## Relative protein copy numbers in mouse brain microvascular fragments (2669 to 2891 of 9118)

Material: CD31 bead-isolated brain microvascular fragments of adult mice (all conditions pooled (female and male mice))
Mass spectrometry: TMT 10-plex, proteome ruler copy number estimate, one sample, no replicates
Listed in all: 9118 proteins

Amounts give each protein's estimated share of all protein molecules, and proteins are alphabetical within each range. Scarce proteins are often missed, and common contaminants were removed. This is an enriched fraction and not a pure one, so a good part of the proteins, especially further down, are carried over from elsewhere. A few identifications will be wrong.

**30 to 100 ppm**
gene	protein_name	annotated_in
4921509C19Rik	Sperm motility kinase X	
Aak1	AP2-associated protein kinase 1	cell membrane and membrane
Abhd14b	abhydrolase domain containing 14b	
Abhd16a	Phosphatidylserine lipase ABHD16A	membrane
Abhd17a	Alpha/beta hydrolase domain-containing protein 17A	cell membrane and endosome membrane
Ace	Angiotensin-converting enzyme	cell membrane and cytoplasm
Acot11	Acyl-coenzyme A thioesterase 11	mitochondrion and cytoplasm
Adgre5	adhesion G protein-coupled receptor E5	
Akr1c14	aldo-keto reductase family 1, member C14	
Akr1e2	1,5-anhydro-D-fructose reductase	cytoplasm
Alox5ap	Arachidonate 5-lipoxygenase-activating protein	nucleus and endoplasmic reticulum
Anxa6	Annexin A6	cytoplasm and melanosome
Arl6	ADP-ribosylation factor-like protein 6	cell projection and cilium membrane
Armc1	Armadillo repeat-containing protein 1	cytoplasm and mitochondrion
Arxes2	adipocyte-related X-chromosome expressed sequence 2	
Atp2c1	ATPase, Ca++-sequestering	
Atxn10	Ataxin-10	cytoplasm and perinuclear region
B230219D22Rik	UPF0461 protein C5orf24 homolog	
Bag1	BCL2-associated athanogene 1	
Bloc1s1	biogenesis of lysosomal organelles complex-1, subunit 1	
Bok	BCL2-related ovarian killer	
Brox	BRO1 domain-containing protein BROX	nucleus
Bud31	Protein BUD31 homolog	nucleus
Cadm1	Cell adhesion molecule 1	cell membrane and synaptic cell membrane
Card9	Caspase recruitment domain-containing protein 9	cytoplasm
Cars1	Cysteine--tRNA ligase, cytoplasmic	cytoplasm
Cbfb	Core-binding factor subunit beta	nucleus
Ccdc22	Coiled-coil domain-containing protein 22	endosome and cytoplasm
Cdc42bpb	Serine/threonine-protein kinase MRCK beta	cytoplasm and cell membrane
Cdv3	carnitine deficiency-associated gene expressed in ventricle 3	
Cend1	Cell cycle exit and neuronal differentiation protein 1	membrane
Cerk	Ceramide kinase	cytoplasm and cell membrane
Chmp1a	Charged multivesicular body protein 1a	cytoplasm and endosome membrane
Churc1	Protein Churchill	
Cldn11	Claudin-11	cell junction and tight junction
Commd7	COMM domain-containing protein 7	cytoplasmic vesicle
Cox17	Cytochrome c oxidase copper chaperone	mitochondrion and cytoplasm
Cplx1	Complexin-1	cytoplasm and cytosol
Cpsf3	Cleavage and polyadenylation specificity factor subunit 3	nucleus
Cpsf6	Cleavage and polyadenylation specificity factor subunit 6	nucleus and nucleoplasm
Crot	Peroxisomal carnitine O-octanoyltransferase	peroxisome
Ctdsp1	Carboxy-terminal domain RNA polymerase II polypeptide A small phosphatase 1	nucleus
Cul2	Cullin-2	nucleus
Cutc	cutC copper transporter	
Dab2ip	Disabled homolog 2-interacting protein	cytoplasm and cell membrane
Dbn1	Drebrin	cytoplasm and cell projection
Dcakd	Dephospho-CoA kinase domain-containing protein	
Dcxr	L-xylulose reductase	membrane and apical cell membrane
Ddx3x	ATP-dependent RNA helicase DDX3X	cell membrane and nucleus
Ddx3y	ATP-dependent RNA helicase DDX3Y	cytoplasm and nucleus
Ddx42	ATP-dependent RNA helicase DDX42	cytoplasm and nucleus
Dennd3	DENN domain-containing protein 3	cytoplasm
Dennd6a	Protein DENND6A	recycling endosome and cytoplasm
Derl2	Derlin-2	endoplasmic reticulum
Dnajc7	DnaJ heat shock protein family (Hsp40) member C7	
Dpf2	Zinc finger protein ubi-d4	nucleus and cytoplasm
Dtymk	Thymidylate kinase	
Eif2a	Eukaryotic translation initiation factor 2A	
Emc1	ER membrane protein complex subunit 1	endoplasmic reticulum
Emc6	ER membrane protein complex subunit 6	endoplasmic reticulum
Enpp6	Glycerophosphocholine cholinephosphodiesterase ENPP6	cell membrane
Epb41	Protein 4.1	nucleus and cytoplasm
Erc1	ELKS/RAB6-interacting/CAST family member 1	
Ercc6	DNA excision repair protein ERCC-6	nucleus and chromosome
Exosc8	Exosome complex component RRP43	cytoplasm and nucleus
Faf1	FAS-associated factor 1	nucleus
Fbn1	Fibrillin-1	secreted and extracellular space
Gaa	Lysosomal alpha-glucosidase	lysosome
Gapvd1	GTPase-activating protein and VPS9 domain-containing protein 1	membrane and endosome
Gcdh	Glutaryl-CoA dehydrogenase, mitochondrial	mitochondrion
Gclc	Glutamate--cysteine ligase catalytic subunit	
Gmfg	Glia maturation factor gamma	
Gnaz	Guanine nucleotide-binding protein G(z) subunit alpha	membrane
Gprc5b	G-protein coupled receptor family C group 5 member B	cell membrane and cytoplasmic vesicle membrane
Gstt1	Glutathione S-transferase theta-1	cytoplasm and nucleus
Gtf3c5	General transcription factor 3C polypeptide 5	nucleus
H3c2	Histone H3.2	nucleus and chromosome
Herc4	Probable E3 ubiquitin-protein ligase HERC4	cytoplasm and cytosol
Hm13	Signal peptide peptidase	endoplasmic reticulum and membrane
Hnmt	Histamine N-methyltransferase	cytoplasm
Htra2	Serine protease HTRA2, mitochondrial	mitochondrion
Hykk	Hydroxylysine kinase	cytoplasm
Inmt	Indolethylamine N-methyltransferase	cytoplasm
Ipo7	Importin-7	cytoplasm and nucleus
Irak1	interleukin-1 receptor-associated kinase 1	
Isg20	interferon-stimulated protein	
Itm2c	Integral membrane protein 2C	lysosome and cell membrane
Kank4	KN motif and ankyrin repeat domain-containing protein 4	cytoplasm
Kctd10	potassium channel tetramerisation domain containing 10	
Kif2a	Kinesin-like protein KIF2A	cytoplasm and cytoskeleton
Lamc3	Laminin subunit gamma-3	secreted and extracellular space
Ldb3	LIM domain-binding protein 3	cytoplasm and perinuclear region
Llph	Protein LLP homolog	nucleus and nucleolus
Lman2l	lectin, mannose-binding 2-like	
Lsm5	LSM5 homolog, U6 small nuclear RNA and mRNA degradation associated	
Lsm6	U6 snRNA-associated Sm-like protein LSm6	cytoplasm and nucleus
Luc7l	Luc7-like	
Mad2l1	Mitotic spindle assembly checkpoint protein MAD2A	nucleus and chromosome
Mcc	mutated in colorectal cancers	
Meaf6	MYST/Esa1-associated factor 6	
Mlycd	Malonyl-CoA decarboxylase, mitochondrial	cytoplasm and mitochondrion
Mndal	myeloid nuclear differentiation antigen like	
Mphosph10	U3 small nucleolar ribonucleoprotein protein MPP10	nucleus and nucleolus
Mpp1	55 kDa erythrocyte membrane protein	cell membrane and cell projection
Mrps17	Small ribosomal subunit protein uS17m	mitochondrion
Mrps22	Small ribosomal subunit protein mS22	mitochondrion
Mrps35	mitochondrial ribosomal protein S35	
Msh6	DNA mismatch repair protein Msh6	nucleus and chromosome
Myo1e	Unconventional myosin-Ie	cytoplasm and cell junction
Ndc1	Nucleoporin NDC1	nucleus and nuclear pore complex
Ndufa3	NADH dehydrogenase [ubiquinone] 1 alpha subcomplex subunit 3	mitochondrion
Nelfb	Negative elongation factor B	nucleus
Nfyc	Nuclear transcription factor Y subunit gamma	nucleus
Nmral1	NmrA-like family domain containing 1	
Nova2	RNA-binding protein Nova-2	nucleus
Nr1d2	Nuclear receptor subfamily 1 group D member 2	nucleus and cytoplasm
Nup155	nucleoporin 155	
Nup62	Nuclear pore glycoprotein p62	nucleus and nuclear pore complex
Nxf1	Nuclear RNA export factor 1	nucleus and nucleoplasm
Ociad2	OCIA domain-containing protein 2	endosome and mitochondrion
Opcml	opioid binding protein/cell adhesion molecule-like	
Osgep	O-sialoglycoprotein endopeptidase	
Oxa1l	Mitochondrial inner membrane protein OXA1L	mitochondrion
P2rx7	purinergic receptor P2X, ligand-gated ion channel, 7	
Pak1ip1	p21-activated protein kinase-interacting protein 1	nucleus and nucleolus
Pcbd2	pterin 4 alpha carbinolamine dehydratase/dimerization cofactor of hepatocyte nuclear factor 1 alpha (TCF1) 2	
Pcmtd1	Protein-L-isoaspartate O-methyltransferase domain-containing protein 1	cytoplasm and membrane
Pdk1	[Pyruvate dehydrogenase (acetyl-transferring)] kinase isozyme 1, mitochondrial	mitochondrion
Pdk2	[Pyruvate dehydrogenase (acetyl-transferring)] kinase isozyme 2, mitochondrial	mitochondrion
Pex39	Peroxisomal biogenesis factor 39	peroxisome
Phyhip	Phytanoyl-CoA hydroxylase-interacting protein	
Pigs	GPI-anchor transamidase component PIGS	endoplasmic reticulum
Pik3c3	phosphatidylinositol 3-kinase catalytic subunit type 3	
Plcb3	1-phosphatidylinositol 4,5-bisphosphate phosphodiesterase beta-3	cytoplasm and membrane
Plcd1	1-phosphatidylinositol 4,5-bisphosphate phosphodiesterase delta-1	
Plcg2	1-phosphatidylinositol 4,5-bisphosphate phosphodiesterase gamma-2	membrane raft
Pld4	5'-3' exonuclease PLD4	endoplasmic reticulum and Golgi
Polr2b	DNA-directed RNA polymerase II subunit RPB2	nucleus
Polr2i	polymerase (RNA) II (DNA directed) polypeptide I	
Ppp1r11	protein phosphatase 1, regulatory inhibitor subunit 11	
Ppp6r3	Serine/threonine-protein phosphatase 6 regulatory subunit 3	cytoplasm and nucleus
Pptc7	Protein phosphatase PTC7 homolog	mitochondrion
Procr	Endothelial protein C receptor	membrane
Prpf38a	Pre-mRNA-splicing factor 38A	nucleus
Psme3	Proteasome activator complex subunit 3	nucleus and cytoplasm
Psph	Phosphoserine phosphatase	cytoplasm and cytosol
Ptprm	Receptor-type tyrosine-protein phosphatase mu	cell membrane
Pxmp2	peroxisomal membrane protein 2	
Rab29	RAB29, member RAS oncogene family	
Rela	v-rel reticuloendotheliosis viral oncogene homolog A (avian)	
Rimoc1	RAB7A-interacting MON1-CCZ1 complex subunit 1	cytoplasm and cytosol
Rnaset2b	ribonuclease T2B	
Rtn4ip1	reticulon 4 interacting protein 1	
Sccpdh	Saccharopine dehydrogenase-like oxidoreductase	
Scn2b	sodium channel, voltage-gated, type II, beta	
Selenon	Selenoprotein N	endoplasmic reticulum
Serhl	Serine hydrolase-like protein	cytoplasm and perinuclear region
Sgcd	Delta-sarcoglycan	cell membrane and sarcolemma
Sh3bp5	SH3 domain-binding protein 5	cytoplasmic vesicle membrane and mitochondrion
Sigirr	Single Ig IL-1-related receptor	membrane
Slc25a35	Solute carrier family 25 member 35	mitochondrion
Slc25a45	Solute carrier family 25 member 45	mitochondrion
Smarcd2	SWI/SNF-related matrix-associated actin-dependent regulator of chromatin subfamily D member 2	nucleus
Snw1	SNW domain containing 1	
Sod3	Extracellular superoxide dismutase [Cu-Zn]	secreted and extracellular space
Spin1	Spindlin-1	nucleus and cytoplasm
Spryd4	SPRY domain-containing protein 4	
Srm	Spermidine synthase	
Srpra	Signal recognition particle receptor subunit alpha	endoplasmic reticulum
Srr	Serine racemase	
Srsf11	serine and arginine-rich splicing factor 11	
Steep1	STING ER exit protein	cytoplasm and endoplasmic reticulum
Stk25	Serine/threonine-protein kinase 25	cytoplasm and Golgi
Stk39	STE20/SPS1-related proline-alanine-rich protein kinase	cytoplasm and nucleus
Strn	Striatin	cytoplasm and membrane
Stx2	syntaxin 2	
Synj1	synaptojanin 1	
Thbd	Thrombomodulin	membrane
Thnsl2	Threonine synthase-like 2	
Tmem59	transmembrane protein 59	
Tor1b	Torsin-1B	endoplasmic reticulum and nucleus
Uap1	UDP-N-acetylglucosamine pyrophosphorylase 1	
Ubxn1	UBX domain-containing protein 1	cytoplasm
Uchl5	Ubiquitin carboxyl-terminal hydrolase isozyme L5	cytoplasm and nucleus
Ufd1	Ubiquitin recognition factor in ER-associated degradation protein 1	nucleus and cytoplasm
Utp11	Probable U3 small nucleolar RNA-associated protein 11	nucleus and nucleolus
Vac14	Protein VAC14 homolog	endosome membrane and microsome membrane
Vcam1	Vascular cell adhesion protein 1	cell membrane and secreted
Vps4b	Vacuolar protein sorting-associated protein 4B	late endosome membrane
Wars2	Tryptophan--tRNA ligase, mitochondrial	mitochondrion
Wbp11	WW domain-binding protein 11	nucleus and cytoplasm
Wdr48	WD repeat-containing protein 48	nucleus and cytoplasm

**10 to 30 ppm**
gene	description	annotated_in
Adpgk	ADP-dependent glucokinase	
Akt1	RAC-alpha serine/threonine-protein kinase	cytoplasm and nucleus
Arhgef7	Rho guanine nucleotide exchange factor (GEF7)	
Atp13a1	Endoplasmic reticulum transmembrane helix translocase	endoplasmic reticulum
Ccdc8	coiled-coil domain containing 8	
Cdk19	Cyclin-dependent kinase 19	cytoplasm and perinuclear region
Commd5	COMM domain containing 5	
Commd6	COMM domain-containing protein 6	nucleus and cytoplasm
Dnajc2	DnaJ homolog subfamily C member 2	nucleus and cytoplasm
Dock6	Dedicator of cytokinesis protein 6	cytoplasm and perinuclear region
Ednra	Endothelin-1 receptor	cell membrane
Fen1	flap structure specific endonuclease 1	
Hgs	Hepatocyte growth factor-regulated tyrosine kinase substrate	cytoplasm and early endosome membrane
Larp7	La-related protein 7	nucleus and nucleoplasm
Lrrfip2	leucine rich repeat (in FLII) interacting protein 2	
Mrpl46	Large ribosomal subunit protein mL46	mitochondrion
Mrps23	mitochondrial ribosomal protein S23	
Msrb2	Methionine-R-sulfoxide reductase B2, mitochondrial	mitochondrion
Mvb12b	Multivesicular body subunit 12B	endosome and late endosome membrane
Nudt5	ADP-sugar pyrophosphatase	nucleus
Plscr4	Phospholipid scramblase 4	cell membrane and nucleus
Polr2e	DNA-directed RNA polymerases I, II, and III subunit RPABC1	nucleus and nucleolus
Psmd10	26S proteasome non-ATPase regulatory subunit 10	cytoplasm and nucleus
Rai14	Ankycorbin	cytoplasm and cytoskeleton
Rps5	Small ribosomal subunit protein uS7	cytoplasm and nucleus
Rps6ka5	Ribosomal protein S6 kinase alpha-5	nucleus
Stk38l	Serine/threonine-protein kinase 38-like	cytoplasm and cytoskeleton
Tbcc	tubulin-specific chaperone C	
Top2b	DNA topoisomerase 2-beta	nucleus and nucleolus
Tradd	Tumor necrosis factor receptor type 1-associated DEATH domain protein	nucleus and cytoplasm
Txnl4a	Thioredoxin-like protein 4A	nucleus